# Pseudomonas aeruginosa PA5510 – Probable transporter

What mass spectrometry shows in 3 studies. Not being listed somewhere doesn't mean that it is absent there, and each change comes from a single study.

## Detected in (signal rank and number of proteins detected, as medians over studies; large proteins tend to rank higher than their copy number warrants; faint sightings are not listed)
- cultured cells (Pseudomonas aeruginosa with Pseudomonas phage WCHPA-P1)	#810 of 3400 (1 study)
- cultured cells	#1800 of 3300 (2 studies)
- cultured cells (Pseudomonas aeruginosa with Pseudomonas phage phiKZ)	#1900 of 3300 (1 study)